# Bos taurus FAM62A (Family with sequence similarity 62 (C2 domain containing), member A) [A0JN43]

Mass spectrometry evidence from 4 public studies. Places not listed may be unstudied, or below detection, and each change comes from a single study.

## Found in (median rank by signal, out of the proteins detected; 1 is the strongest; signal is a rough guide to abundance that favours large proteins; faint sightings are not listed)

• oocytes [no. 56 of 840 (1 study)]
• anterior pituitary [no. 940 of 3800 (1 study)]
• testis [no. 1400 of 4400 (1 study)]
• milk somatic cells [no. 900 of 1500 (1 study)]